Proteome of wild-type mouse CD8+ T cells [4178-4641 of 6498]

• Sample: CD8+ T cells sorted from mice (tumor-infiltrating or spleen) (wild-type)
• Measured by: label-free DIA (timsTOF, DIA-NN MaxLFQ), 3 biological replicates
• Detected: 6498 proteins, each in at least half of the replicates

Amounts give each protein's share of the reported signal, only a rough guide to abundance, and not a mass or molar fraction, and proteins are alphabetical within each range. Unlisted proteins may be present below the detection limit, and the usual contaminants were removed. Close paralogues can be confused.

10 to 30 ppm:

| Gene name | Description |
| --- | --- |
| Aagab | Alpha- and gamma-adaptin-binding protein p34 |
| Aars2 | Alanine--tRNA ligase, mitochondrial |
| Abcg3 | ATP-binding cassette sub-family G member 3 |
| Acad12 | Acyl-Coenzyme A dehydrogenase family, member 12 |
| Actr8 | Actin-related protein 8 |
| Adgrg5 | Adhesion G-protein coupled receptor G5 |
| Agpat2 | 1-acyl-sn-glycerol-3-phosphate acyltransferase beta |
| Aida | Axin interactor, dorsalization-associated protein |
| Akap9 | A-kinase anchor protein 9 |
| Akt1s1 | Proline-rich AKT1 substrate 1 |
| Alg1 | Chitobiosyldiphosphodolichol beta-mannosyltransferase |
| Alg8 | Dolichyl pyrophosphate Glc1Man9GlcNAc2 alpha-1,3-glucosyltransferase |
| Amdhd2 | N-acetylglucosamine-6-phosphate deacetylase |
| Anapc2 | Anaphase-promoting complex subunit 2 |
| Apoa1 | Apolipoprotein A-I |
| Arid2 | AT-rich interactive domain-containing protein 2 |
| Arl14ep | ARL14 effector protein |
| Ascc1 | Activating signal cointegrator 1 complex subunit 1 |
| Atg16l1 | Autophagy-related protein 16-1 |
| Atl2 | Atlastin-2 |
| Aven | Cell death regulator Aven |
| Basp1 | Brain acid soluble protein 1 |
| Baz2a | Bromodomain adjacent to zinc finger domain protein 2A |
| Bckdk | Branched-chain alpha-ketoacid dehydrogenase kinase |
| Becn1 | Beclin-1 |
| Bet1l | BET1-like protein |
| Bola2 | BolA-like protein 2 |
| Bpnt2 | Golgi-resident adenosine 3',5'-bisphosphate 3'-phosphatase |
| Braf | Serine/threonine-protein kinase B-raf |
| Brd7 | Bromodomain-containing protein 7 |
| Brf1 | Transcription factor IIIB 90 kDa subunit |
| Brms1 | Breast cancer metastasis-suppressor 1 homolog |
| Bsg | Basigin |
| Caap1 | Caspase activity and apoptosis inhibitor 1 |
| Cand2 | Cullin-associated NEDD8-dissociated protein 2 |
| Casc3 | Protein CASC3 |
| Casp7 | Caspase-7 |
| Cbx4 | E3 SUMO-protein ligase CBX4 |
| Ccdc59 | Thyroid transcription factor 1-associated protein 26 |
| Ccdc88c | Protein Daple |
| Ccnt2 | Cyclin-T2 |
| Cd226 | CD226 antigen |
| Cd86 | T-lymphocyte activation antigen CD86 |
| Cdc123 | Translation initiation factor eIF2 assembly protein |
| Cdk12 | Cyclin-dependent kinase 12 |
| Cdk4 | Cyclin-dependent kinase 4 |
| Cela1 | Chymotrypsin-like elastase family member 1 |
| Cep120 | Centrosomal protein of 120 kDa |
| Cep135 | Centrosomal protein of 135 kDa |
| Cep170 | Centrosomal protein of 170 kDa |
| Cep41 | Centrosomal protein of 41 kDa |
| Cep57 | Centrosomal protein of 57 kDa |
| Cgas | Cyclic GMP-AMP synthase |
| Chd1 | Chromodomain-helicase-DNA-binding protein 1 |
| Chid1 | Chitinase domain-containing protein 1 |
| Cic | Protein capicua homolog |
| Clcn4 | H(+)/Cl(-) exchange transporter 4 |
| Clp1 | Polyribonucleotide 5'-hydroxyl-kinase Clp1 |
| Coa7 | Cytochrome c oxidase assembly factor 7 |
| Cog1 | Conserved oligomeric Golgi complex subunit 1 |
| Cog7 | Conserved oligomeric Golgi complex subunit 7 |
| Coil | Coilin |
| Commd3 | COMM domain-containing protein 3 |
| Commd9 | COMM domain-containing protein 9 |
| Coq3 | Ubiquinone biosynthesis O-methyltransferase, mitochondrial |
| Cox7a2l | Cytochrome c oxidase subunit 7A2-like, mitochondrial |
| Cpa1 | Carboxypeptidase A1 |
| Cpb1 | Carboxypeptidase B |
| Crtc1 | CREB-regulated transcription coactivator 1 |
| Custos | Protein CUSTOS |
| Cxxc1 | CXXC-type zinc finger protein 1 |
| Cxxc5 | CXXC-type zinc finger protein 5 |
| Cyb5r4 | Cytochrome b5 reductase 4 |
| Dcakd | Dephospho-CoA kinase domain-containing protein |
| Dennd1c | DENN domain-containing protein 1C |
| Dhodh | Dihydroorotate dehydrogenase (quinone), mitochondrial |
| Diaph2 | Protein diaphanous homolog 2 |
| Dis3l | DIS3-like exonuclease 1 |
| Dnah1 | Dynein axonemal heavy chain 1 |
| Dnajc10 | DnaJ homolog subfamily C member 10 |
| Dnajc17 | DnaJ homolog subfamily C member 17 |
| Dnmt3a | DNA (cytosine-5)-methyltransferase 3A |
| Dok2 | Docking protein 2 |
| Dolpp1 | Dolichyldiphosphatase 1 |
| Dpp7 | Dipeptidyl peptidase 2 |
| Dpy19l1 | Protein C-mannosyl-transferase DPY19L1 |
| Dus2 | tRNA-dihydrouridine(20) synthase [NAD(P)+]-like |
| Dxo | Decapping and exoribonuclease protein |
| Eef1akmt1 | EEF1A lysine methyltransferase 1 |
| Eef1akmt2 | EEF1A lysine methyltransferase 2 |
| Efr3a | Protein EFR3 homolog A |
| Egln1 | Egl nine homolog 1 |
| Ehmt2 | Histone-lysine N-methyltransferase EHMT2 |
| Eif1a | Eukaryotic translation initiation factor 1A |
| Elf4 | ETS-related transcription factor Elf-4 |
| Emsy | BRCA2-interacting transcriptional repressor EMSY |
| Ep300 | Histone acetyltransferase p300 |
| Epc1 | Enhancer of polycomb homolog 1 |
| Ergic1 | Endoplasmic reticulum-Golgi intermediate compartment protein 1 |
| Fam151b | Protein FAM151B |
| Fam169b | Protein FAM169B |
| Fam210a | Protein FAM210A |
| Fam32a | Protein FAM32A |
| Fastkd2 | FAST kinase domain-containing protein 2, mitochondrial |
| Fbxo28 | F-box only protein 28 |
| Fbxo4 | F-box only protein 4 |
| Fibp | Acidic fibroblast growth factor intracellular-binding protein |
| Foxj3 | Forkhead box protein J3 |
| Fxr2 | RNA-binding protein FXR2 |
| Gabarap | Gamma-aminobutyric acid receptor-associated protein |
| Gatb | Glutamyl-tRNA(Gln) amidotransferase subunit B, mitochondrial |
| Gatm | Glycine amidinotransferase, mitochondrial |
| Gba2 | Non-lysosomal glucosylceramidase |
| Gcc1 | GRIP and coiled-coil domain-containing protein 1 |
| Gemin4 | Gem (Nuclear organelle) associated protein 4 |
| Glmn | Glomulin |
| Gltp | Glycolipid transfer protein |
| Gmpr2 | GMP reductase 2 |
| Gosr1 | Golgi SNAP receptor complex member 1 |
| Gpatch8 | G patch domain-containing protein 8 |
| Gpn1 | GPN-loop GTPase 1 |
| Gpr68 | G-protein coupled receptor 68 |
| Gramd1b | Protein Aster-B |
| Gstm1 | Glutathione S-transferase Mu 1 |
| Gstz1 | Maleylacetoacetate isomerase |
| Gtf2h4 | General transcription factor IIH subunit 4 |
| Gys1 | Glycogen [starch] synthase, muscle |
| Haus5 | HAUS augmin-like complex subunit 5 |
| Hdac4 | Histone deacetylase 4 |
| Hectd1 | E3 ubiquitin-protein ligase HECTD1 |
| Helz | Probable helicase with zinc finger domain |
| Hira | Protein HIRA |
| Hps3 | BLOC-2 complex member HPS3 |
| Hs1bp3 | HCLS1-binding protein 3 |
| Hspbap1 | HSPB1-associated protein 1 |
| Hycc1 | Hyccin |
| Ibtk | Inhibitor of Bruton tyrosine kinase |
| Ifih1 | Interferon-induced helicase C domain-containing protein 1 |
| Ifit1bl1 | Interferon induced protein with tetratricpeptide repeats 1B like 1 |
| Igha | Immunoglobulin heavy constant alpha |
| Ighv6-3 | Immunoglobulin heavy variable 6-3 |
| Iigp1 | Interferon-inducible GTPase 1 |
| Il6st | Interleukin-6 receptor subunit beta |
| Inf2 | Inverted formin-2 |
| Ints15 | Integrator complex subunit 15 |
| Ipo8 | Importin-8 |
| Iqce | IQ domain-containing protein E |
| Irf2 | Interferon regulatory factor 2 |
| Itgb1 | Integrin beta-1 |
| Ivns1abp | Influenza virus NS1A-binding protein homolog |
| Jmy | Junction-mediating and -regulatory protein |
| Kansl2 | KAT8 regulatory NSL complex subunit 2 |
| Kat2a | Histone acetyltransferase KAT2A |
| Kbtbd2 | Kelch repeat and BTB domain-containing protein 2 |
| Keap1 | Kelch-like ECH-associated protein 1 |
| Khnyn | Protein KHNYN |
| Kiaa2013 | Uncharacterized protein KIAA2013 |
| Kif16b | Kinesin-like protein KIF16B |
| Kif3a | Kinesin-like protein KIF3A |
| Klc3 | Kinesin light chain 3 |
| Klc4 | Kinesin light chain 4 |
| Klf2 | Krueppel-like factor 2 |
| Klhl7 | Kelch-like protein 7 |
| Kmt2c | Histone-lysine N-methyltransferase 2C |
| Kmt5c | Histone-lysine N-methyltransferase KMT5C |
| Krit1 | Krev interaction trapped protein 1 |
| L3mbtl2 | Lethal(3)malignant brain tumor-like protein 2 |
| Lamp2 | Lysosome-associated membrane glycoprotein 2 |
| Larp4 | La-related protein 4 |
| Lars2 | Probable leucine--tRNA ligase, mitochondrial |
| Ldb1 | LIM domain-binding protein 1 |
| Limk2 | LIM domain kinase 2 |
| Lmf1 | Lipase maturation factor 1 |
| Lpcat1 | Lysophosphatidylcholine acyltransferase 1 |
| Lrrc40 | Leucine-rich repeat-containing protein 40 |
| Lsm11 | U7 snRNA-associated Sm-like protein LSm11 |
| Mad2l1bp | MAD2L1-binding protein |
| Mafk | Transcription factor MafK |
| Map2k7 | Dual specificity mitogen-activated protein kinase kinase 7 |
| Mapkapk2 | MAP kinase-activated protein kinase 2 |
| Mapre2 | Microtubule-associated protein RP/EB family member 2 |
| Marchf5 | E3 ubiquitin-protein ligase MARCHF5 |
| Mast3 | Microtubule-associated serine/threonine-protein kinase 3 |
| Mast4 | Microtubule-associated serine/threonine-protein kinase 4 |
| Mcrs1 | Microspherule protein 1 |
| Mcu | Calcium uniporter protein, mitochondrial |
| Med14 | Mediator of RNA polymerase II transcription subunit 14 |
| Med15 | Mediator of RNA polymerase II transcription subunit 15 |
| Med17 | Mediator of RNA polymerase II transcription subunit 17 |
| Mfsd6 | Major facilitator superfamily domain-containing protein 6 |
| Mgat1 | Alpha-1,3-mannosyl-glycoprotein 2-beta-N-acetylglucosaminyltransferase |
| Mib1 | E3 ubiquitin-protein ligase MIB1 |
| Mipep | Mitochondrial intermediate peptidase |
| Mlf2 | Myeloid leukemia factor 2 |
| Mllt1 | Btk-PH-domain binding protein |
| Mllt3 | Protein AF-9 |
| Mllt6 | Myeloid/lymphoid or mixed-lineage leukemia; translocated to, 6 |
| Mlycd | Malonyl-CoA decarboxylase, mitochondrial |
| Mocs3 | Adenylyltransferase and sulfurtransferase MOCS3 |
| Morf4l2 | Mortality factor 4-like protein 2 |
| Mrpl20 | Large ribosomal subunit protein bL20m |
| Mrpl33 | Large ribosomal subunit protein bL33m |
| Mrpl35 | Large ribosomal subunit protein bL35m |
| Mrpl50 | Large ribosomal subunit protein mL50 |
| Mrps14 | Small ribosomal subunit protein uS14m |
| Mrps18b | Small ribosomal subunit protein mS40 |
| Mrtfa | Myocardin-related transcription factor A |
| Mrtfb | Myocardin-related transcription factor B |
| Msantd2 | Myb/SANT-like DNA-binding domain-containing protein 2 |
| Msh3 | DNA mismatch repair protein Msh3 |
| Msl2 | E3 ubiquitin-protein ligase MSL2 |
| Msl3 | MSL complex subunit 3 |
| Mtch1 | Mitochondrial carrier homolog 1 |
| Mthfs | 5-formyltetrahydrofolate cyclo-ligase |
| Mtif3 | Translation initiation factor IF-3, mitochondrial |
| Mtor | Serine/threonine-protein kinase mTOR |
| N4bp1 | NEDD4-binding protein 1 |
| N4bp2l2 | NEDD4-binding protein 2-like 2 |
| Naa16 | N-alpha-acetyltransferase 16, NatA auxiliary subunit |
| Nab1 | NGFI-A-binding protein 1 |
| Nab2 | NGFI-A-binding protein 2 |
| Ncln | BOS complex subunit NCLN |
| Ndrg1 | Protein NDRG1 |
| Ndufa3 | NADH dehydrogenase [ubiquinone] 1 alpha subcomplex subunit 3 |
| Ndufaf5 | Arginine-hydroxylase NDUFAF5, mitochondrial |
| Ndufv3 | NADH dehydrogenase [ubiquinone] flavoprotein 3, mitochondrial |
| Nedd4l | E3 ubiquitin-protein ligase NEDD4-like |
| Nfatc3 | Nuclear factor of activated T-cells, cytoplasmic 3 |
| Nfkbib | NF-kappa-B inhibitor beta |
| Nfx1 | Transcriptional repressor NF-X1 |
| Nhej1 | Non-homologous end-joining factor 1 |
| Nhlrc3 | NHL repeat-containing protein 3 |
| Nln | Neurolysin, mitochondrial |
| Noa1 | Nitric oxide-associated protein 1 |
| Nol12 | Nucleolar protein 12 |
| Nsd1 | Histone-lysine N-methyltransferase, H3 lysine-36 specific |
| Nsmce2 | E3 SUMO-protein ligase NSE2 |
| Nsun5 | 28S rRNA (cytosine-C(5))-methyltransferase |
| Nucb2 | Nucleobindin-2 |
| Nudt2 | Bis(5'-nucleosyl)-tetraphosphatase [asymmetrical] |
| Nup42 | Nucleoporin NUP42 |
| Nxn | Nucleoredoxin |
| Oasl1 | 2'-5'-oligoadenylate synthase-like protein 1 |
| Orc4 | Origin recognition complex subunit 4 |
| Orc5 | Origin recognition complex subunit 5 |
| Oxr1 | Oxidation resistance protein 1 |
| P10404 | MLV-related proviral Env polyprotein |
| Pan3 | PAN2-PAN3 deadenylation complex subunit Pan3 |
| Papolg | Poly(A) polymerase gamma |
| Patl1 | Protein PAT1 homolog 1 |
| Pbxip1 | Pre-B-cell leukemia transcription factor-interacting protein 1 |
| Pced1b | PC-esterase domain-containing protein 1B |
| Pcm1 | Pericentriolar material 1 protein |
| Pdxdc1 | Pyridoxal-dependent decarboxylase domain-containing protein 1 |
| Pdzd8 | PDZ domain-containing protein 8 |
| Pea15 | Astrocytic phosphoprotein PEA-15 |
| Pex5 | Peroxisomal targeting signal 1 receptor |
| Pgs1 | CDP-diacylglycerol--glycerol-3-phosphate 3-phosphatidyltransferase, mitochondrial |
| Phax | Phosphorylated adapter RNA export protein |
| Phc3 | Polyhomeotic-like protein 3 |
| Phykpl | 5-phosphohydroxy-L-lysine phospho-lyase |
| Pigb | GPI alpha-1,2-mannosyltransferase 3 |
| Pigo | GPI ethanolamine phosphate transferase 3, catalytic subunit |
| Pinx1 | PIN2/TERF1-interacting telomerase inhibitor 1 |
| Pip4p1 | Type 1 phosphatidylinositol 4,5-bisphosphate 4-phosphatase |
| Pitpnb | Phosphatidylinositol transfer protein beta isoform |
| Plaat3 | Phospholipase A and acyltransferase 3 |
| Plbd1 | Phospholipase B-like 1 |
| Plek | Pleckstrin |
| Poc5 | Centrosomal protein POC5 |
| Polr2m | DNA-directed RNA polymerase II subunit GRINL1A |
| Ppm1d | Protein phosphatase 1D |
| Praf2 | PRA1 family protein 2 |
| Prf1 | Perforin-1 |
| Prkar2b | cAMP-dependent protein kinase type II-beta regulatory subunit |
| Prkd3 | Serine/threonine-protein kinase D3 |
| Prmt3 | Protein arginine N-methyltransferase 3 |
| Prmt7 | Protein arginine N-methyltransferase 7 |
| Prmt9 | Protein arginine N-methyltransferase 9 |
| Prpf39 | Pre-mRNA-processing factor 39 |
| Prune1 | Exopolyphosphatase PRUNE1 |
| Psen1 | Presenilin-1 |
| Pten | Phosphatidylinositol 3,4,5-trisphosphate 3-phosphatase and dual-specificity protein phosphatase PTEN |
| Ptpra | Receptor-type tyrosine-protein phosphatase alpha |
| Pus10 | tRNA pseudouridine synthase Pus10 |
| Pwwp3a | PWWP domain-containing DNA repair factor 3A |
| Q3TQI7 | Splicing factor C9orf78 homolog |
| Q3U6N9 | UPF0488 protein C8orf33 homolog |
| Q8C5K5 | Uncharacterized protein CXorf38 homolog |
| Q922M7 | Ashwin |
| Q9CWU4 | UPF0690 protein C1orf52 homolog |
| Qrsl1 | Glutamyl-tRNA(Gln) amidotransferase subunit A, mitochondrial |
| R3hdm4 | R3H domain-containing protein 4 |
| Rab11fip1 | Rab11 family-interacting protein 1 |
| Rab9a | Ras-related protein Rab-9A |
| Rabgef1 | Rab5 GDP/GTP exchange factor |
| Rabggta | Geranylgeranyl transferase type-2 subunit alpha |
| Rad18 | E3 ubiquitin-protein ligase RAD18 |
| Raf1 | RAF proto-oncogene serine/threonine-protein kinase |
| Rai1 | Retinoic acid-induced protein 1 |
| Ralbp1 | RalA-binding protein 1 |
| Ralgps2 | Ras-specific guanine nucleotide-releasing factor RalGPS2 |
| Rapgef1 | CRK SH3-binding GNRP |
| Rasa2 | Ras GTPase-activating protein 2 |
| Rassf1 | Ras association domain-containing protein 1 |
| Rbm12b1 | RNA-binding protein 12B-A |
| Rc3h1 | Roquin-1 |
| Rcbtb2 | RCC1 and BTB domain-containing protein 2 |
| Rdh12 | Retinol dehydrogenase 12 |
| Rdh13 | Retinol dehydrogenase 13 |
| Rfx5 | DNA-binding protein Rfx5 |
| Rfx7 | DNA-binding protein RFX7 |
| Rgs19 | Regulator of G-protein signaling 19 |
| Riok2 | Serine/threonine-protein kinase RIO2 |
| Rmc1 | Regulator of MON1-CCZ1 complex |
| Rnasel | 2-5A-dependent ribonuclease |
| Rnf214 | RING finger protein 214 |
| Rnf220 | E3 ubiquitin-protein ligase Rnf220 |
| Rpl34 | Large ribosomal subunit protein eL34 |
| Rpp14 | Ribonuclease P protein subunit p14 |
| Rpusd4 | Pseudouridylate synthase RPUSD4, mitochondrial |
| Rrad | GTP-binding protein RAD |
| Rras | Ras-related protein R-Ras |
| Rrm2b | Ribonucleoside-diphosphate reductase subunit M2 B |
| Rspry1 | RING finger and SPRY domain-containing protein 1 |
| Rtn4ip1 | NAD(P)H oxidoreductase RTN4IP1, mitochondrial |
| Rwdd2b | RWD domain-containing protein 2B |
| Saraf | Store-operated calcium entry-associated regulatory factor |
| Scarb2 | Lysosome membrane protein 2 |
| Scfd2 | Sec1 family domain-containing protein 2 |
| Scml4 | Sex comb on midleg-like protein 4 |
| Sco2 | Protein SCO2 homolog, mitochondrial |
| Scrib | Protein scribble homolog |
| Scyl3 | Protein-associating with the carboxyl-terminal domain of ezrin |
| Sde2 | Splicing regulator SDE2 |
| Sel1l | Protein sel-1 homolog 1 |
| Senp1 | Sentrin-specific protease 1 |
| Serpina1a/Serpina1c | Alpha-1-antitrypsin 1-1 |
| Setdb1 | Histone-lysine N-methyltransferase SETDB1 |
| Sfr1 | Swi5-dependent recombination DNA repair protein 1 homolog |
| Sfswap | Splicing factor, suppressor of white-apricot homolog |
| Sgk3 | Serine/threonine-protein kinase Sgk3 |
| Sh2d2a | SH2 domain-containing protein 2A |
| Sh2d3c | SH2 domain-containing protein 3C |
| Sh3bp2 | SH3 domain-binding protein 2 |
| Sidt2 | SID1 transmembrane family member 2 |
| Sirt1 | NAD-dependent protein deacetylase sirtuin-1 |
| Sit1 | Signaling threshold-regulating transmembrane adapter 1 |
| Slc25a10 | Mitochondrial dicarboxylate carrier |
| Slc2a3 | Solute carrier family 2, facilitated glucose transporter member 3 |
| Smarcal1 | SWI/SNF-related matrix-associated actin-dependent regulator of chromatin subfamily A-like protein 1 |
| Smg6 | Telomerase-binding protein EST1A |
| Smg7 | Nonsense-mediated mRNA decay factor SMG7 |
| Smg8 | Nonsense-mediated mRNA decay factor SMG8 |
| Smug1 | Single-strand selective monofunctional uracil DNA glycosylase |
| Sntb2 | Beta-2-syntrophin |
| Snx18 | Sorting nexin-18 |
| Sord | Sorbitol dehydrogenase |
| Spata13 | Spermatogenesis-associated protein 13 |
| Spg11 | Spatacsin |
| Spg7 | Mitochondrial inner membrane m-AAA protease component paraplegin |
| Sphk2 | Sphingosine kinase 2 |
| Sptlc1 | Serine palmitoyltransferase 1 |
| Spty2d1 | Protein SPT2 homolog |
| Srf | Serum response factor |
| Stard5 | StAR-related lipid transfer protein 5 |
| Stk39 | STE20/SPS1-related proline-alanine-rich protein kinase |
| Strada | STE20-related kinase adapter protein alpha |
| Sts | Steryl-sulfatase |
| Stx16 | Syntaxin-16 |
| Sumf2 | Inactive C-alpha-formylglycine-generating enzyme 2 |
| Syk | Tyrosine-protein kinase SYK |
| Sytl1 | Synaptotagmin-like protein 1 |
| Szt2 | KICSTOR complex protein SZT2 |
| Tacc2 | Transforming acidic coiled-coil-containing protein 2 |
| Taf10 | Transcription initiation factor TFIID subunit 10 |
| Taf11 | Transcription initiation factor TFIID subunit 11 |
| Taf1a | TATA box-binding protein-associated factor RNA polymerase I subunit A |
| Taf6l | TAF6-like RNA polymerase II p300/CBP-associated factor-associated factor 65 kDa subunit 6L |
| Tamm41 | Phosphatidate cytidylyltransferase, mitochondrial |
| Tango2 | Transport and Golgi organization 2 homolog |
| Tax1bp3 | Tax1-binding protein 3 |
| Tbc1d13 | TBC1 domain family member 13 |
| Tbcc | Tubulin-specific chaperone C |
| Tbck | TBC domain-containing protein kinase-like protein |
| Tcf20 | Transcription factor 20 |
| Tdp2 | Tyrosyl-DNA phosphodiesterase 2 |
| Tfdp1 | Transcription factor Dp-1 |
| Tfeb | Transcription factor EB |
| Tgfb1 | Transforming growth factor beta-1 proprotein |
| Tgfbr2 | TGF-beta receptor type-2 |
| Tha1 | L-threonine aldolase |
| Thbs1 | Thrombospondin-1 |
| Them4 | Acyl-coenzyme A thioesterase THEM4 |
| Thg1l | Probable tRNA(His) guanylyltransferase |
| Tinf2 | TERF1-interacting nuclear factor 2 |
| Tmc8 | Transmembrane channel-like protein 8 |
| Tmco6 | Transmembrane and coiled-coil domain-containing protein 6 |
| Tmem106b | Transmembrane protein 106B |
| Tmem41b | Transmembrane protein 41B |
| Tnk2 | Activated CDC42 kinase 1 |
| Tnrc6a | Trinucleotide repeat-containing gene 6A protein |
| Tomm40l | Mitochondrial import receptor subunit TOM40B |
| Tor2a | Torsin-2A |
| Tor3a | Torsin-3A |
| Tpd52 | Tumor protein D52 |
| Tprg1l | Tumor protein p63-regulated gene 1-like protein |
| Traf2 | TNF receptor-associated factor 2 |
| Trappc9 | Trafficking protein particle complex subunit 9 |
| Trbv14 | T cell receptor beta, variable 14 |
| Trbv19 | T cell receptor beta, variable 19 |
| Trim30a | Tripartite motif-containing protein 30A |
| Trip11 | Thyroid hormone receptor interactor 11 |
| Trmt1 | tRNA (guanine(26)-N(2))-dimethyltransferase |
| Trmt10a | tRNA methyltransferase 10 homolog A |
| Trmt11 | tRNA (guanine(10)-N(2))-methyltransferase TRMT11 |
| Trmu | Mitochondrial tRNA-specific 2-thiouridylase 1 |
| Ttc39b | Tetratricopeptide repeat protein 39B |
| Txk | Tyrosine-protein kinase TXK |
| Tyw5 | tRNA wybutosine-synthesizing protein 5 |
| Ubac1 | Ubiquitin-associated domain-containing protein 1 |
| Ubl4a | Ubiquitin-like protein 4A |
| Ubn2 | Ubinuclein-2 |
| Ubqln4 | Ubiquilin-4 |
| Ubr2 | E3 ubiquitin-protein ligase UBR2 |
| Uck1 | Uridine-cytidine kinase 1 |
| Uck2 | Uridine-cytidine kinase 2 |
| Ugcg | Ceramide glucosyltransferase |
| Ung | Uracil-DNA glycosylase |
| Uqcc1 | Ubiquinol-cytochrome c reductase complex assembly factor 1 |
| Uqcc5 | Ubiquinol-cytochrome c reductase complex assembly factor 5 |
| Usb1 | U6 snRNA phosphodiesterase 1 |
| Usp16 | Ubiquitin carboxyl-terminal hydrolase 16 |
| Usp38 | Ubiquitin carboxyl-terminal hydrolase 38 |
| Vma21 | Vacuolar ATPase assembly integral membrane protein Vma21 |
| Vps18 | Vacuolar protein sorting-associated protein 18 homolog |
| Vps45 | Vacuolar protein sorting-associated protein 45 |
| Vps51 | Vacuolar protein sorting-associated protein 51 homolog |
| Vps52 | Vacuolar protein sorting-associated protein 52 homolog |
| Vti1a | Vesicle transport through interaction with t-SNAREs homolog 1A |
| Wdr73 | Integrator complex assembly factor WDR73 |
| Wipi2 | WD repeat domain phosphoinositide-interacting protein 2 |
| Wls | Protein wntless homolog |
| Yif1b | Protein YIF1B |
| Yju2b | Probable splicing factor YJU2B |
| Ypel5 | Protein yippee-like 5 |
| Zc3h12d | Probable ribonuclease ZC3H12D |
| Zc3h8 | Zinc finger CCCH domain-containing protein 8 |
| Zcchc9 | Zinc finger CCHC domain-containing protein 9 |
| Zdhhc13 | Palmitoyltransferase ZDHHC13 |
| Zfp212 | Zinc finger protein 212 |
| Zfp217 | Zinc finger protein 217 |
| Zfp292 | Zinc finger protein 292 |
| Zfp869 | Zinc finger protein 869 |
| Zftraf1 | Zinc finger TRAF-type-containing protein 1 |
| Zfyve1 | Zinc finger FYVE domain-containing protein 1 |
| Zmym2 | Zinc finger MYM-type protein 2 |
| Znf106 | Zinc finger protein 106 |
| Znf131 | Zinc finger protein 131 |
| Znf574 | Zinc finger protein 574 |
| Znf652 | Zinc finger protein 652 |
| Znf787 | Zinc finger protein 787 |
| Znfx1 | NFX1-type zinc finger-containing protein 1 |
| Zw10 | Centromere/kinetochore protein zw10 homolog |